# TAR DNA-binding protein 43 (tardbp) in Xenopus tropicalis

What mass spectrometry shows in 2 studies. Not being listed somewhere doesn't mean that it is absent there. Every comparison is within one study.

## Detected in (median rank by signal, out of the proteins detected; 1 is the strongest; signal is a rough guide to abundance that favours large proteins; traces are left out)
- embryo | rank 880 of 1900 (1 study)
- toe tip | rank 980 of 2300 (1 study)

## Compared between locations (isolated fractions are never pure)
- clawless outer toe tips vs back skin [Xenopus tropicalis]: 3.2x higher (n=3)